## Effect of b2-DHFR import clogging on proteins co-purifying with Pwp2-GFP in baker's yeast

Pwp2-GFP was isolated on GFP-Trap beads from Saccharomyces cerevisiae either after 5 h of galactose-induced expression of b2-DHFR or from cells carrying an empty vector. b2-DHFR, a cytochrome b2 presequence fused to DHFR, jams the TOM and TIM23 import channels, so newly made mitochondrial proteins accumulate as precursors outside mitochondria. Pwp2 is a core subunit of the nucleolar small-subunit processome, and the study asks whether stranded mitochondrial precursors reach this nucleolar complex.

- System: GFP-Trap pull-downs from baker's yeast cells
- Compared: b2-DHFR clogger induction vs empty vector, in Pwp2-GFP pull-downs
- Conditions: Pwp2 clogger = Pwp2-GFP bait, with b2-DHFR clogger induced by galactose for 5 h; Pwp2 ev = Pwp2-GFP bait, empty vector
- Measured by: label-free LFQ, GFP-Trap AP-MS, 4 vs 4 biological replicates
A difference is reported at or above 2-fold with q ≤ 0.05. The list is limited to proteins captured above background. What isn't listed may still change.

Of 1198 proteins compared, 38 were higher and 8 lower in “Pwp2 clogger” than in “Pwp2 ev”.

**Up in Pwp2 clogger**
Gene	Protein name	Factor	Same direction in
RAD52	DNA repair and recombination protein RAD52	120x	4/4
RFA1	Replication factor A protein 1	9.2x	4/4
RFA2	Replication factor A protein 2	8.2x	4/4
SHM1	Serine hydroxymethyltransferase, mitochondrial	6.2x	4/4
RIM1	Single-stranded DNA-binding protein RIM1, mitochondrial	5.8x	4/4
RFA3	Replication factor A protein 3	4.7x	4/4
HSP78	Heat shock protein 78, mitochondrial	4.2x	4/4
LAM4	Membrane-anchored lipid-binding protein LAM4	3.9x	4/4
YDR381C-A	Uncharacterized mitochondrial outer membrane protein YDR381C-A	3.1x	4/4
HSP60	Heat shock protein 60, mitochondrial	3x	4/4
SNX4	Sorting nexin-4	3x	4/4
AIM24	Altered inheritance of mitochondria protein 24, mitochondrial	2.8x	4/4
MSS116	ATP-dependent RNA helicase MSS116, mitochondrial	2.8x	4/4
SSA4	Heat shock protein SSA4	2.7x	4/4
XDJ1	DnaJ protein homolog XDJ1	2.6x	4/4
MDJ1	DnaJ homolog 1, mitochondrial	2.4x	4/4
BFR2	Protein BFR2	2.4x	4/4
YME2	Mitochondrial escape protein 2	2.3x	4/4
HSP82	ATP-dependent molecular chaperone HSP82	2.3x	4/4
SHY1	Cytochrome oxidase assembly protein SHY1	2.3x	4/4
PDA1	Pyruvate dehydrogenase E1 component subunit alpha, mitochondrial	2.2x	4/4
ADH1	Alcohol dehydrogenase 1	2.2x	4/4
YSP2	Membrane-anchored lipid-binding protein YSP2	2.2x	4/4
MPM1	Mitochondrial peculiar membrane protein 1	2.1x	4/4
PWP1	Periodic tryptophan protein 1	2x	4/4

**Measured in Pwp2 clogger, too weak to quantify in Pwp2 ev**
Gene	Description	Replicates detected
LIP2	Octanoyltransferase, mitochondrial	4/4
HPC2	Histone promoter control protein 2	4/4
TKL2	Transketolase 2	4/4
ADE57	Bifunctional purine biosynthetic protein ADE5,7	4/4
RHO1	GTP-binding protein RHO1	4/4
NOP16	Nucleolar protein 16	4/4
RPL15B	Large ribosomal subunit protein eL15B	4/4
SNL1	HSP70 co-chaperone SNL1	4/4
ERV41	ER-derived vesicles protein ERV41	4/4
AHP1	Peroxiredoxin AHP1	4/4
MST1	Threonine--tRNA ligase, mitochondrial	4/4
SEC23	Protein transport protein SEC23	4/4
MEC1	Serine/threonine-protein kinase MEC1	4/4

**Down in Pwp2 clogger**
Symbol	Description	Factor	Same direction in
YHR033W	Uncharacterized protein YHR033W	5.4x	4/4
ENA1/ENA5/ENA2	Sodium/potassium exporting P-type ATPase 1	3.1x	4/4
SHP1	UBX domain-containing protein 1	2.3x	4/4
ESF2	Pre-rRNA-processing protein ESF2	2.2x	4/4
MKK2	MAP kinase kinase MKK2/SSP33	2.1x	3/3
ITR1	Myo-inositol transporter 1	2.1x	4/4

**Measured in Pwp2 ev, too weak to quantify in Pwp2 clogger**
Gene name	Protein name	Replicates detected
COX9	Cytochrome c oxidase subunit 9, mitochondrial	4/4
TPO3	Polyamine transporter 3	4/4

Clogging raises the recovery of several mitochondrial matrix proteins and chaperones with Pwp2, including Shm1, Rim1, Hsp60, Hsp78, Mdj1, Mss116 and Pda1, which fits with precursors being stranded outside mitochondria. Rad52 and all three replication protein A subunits also rise.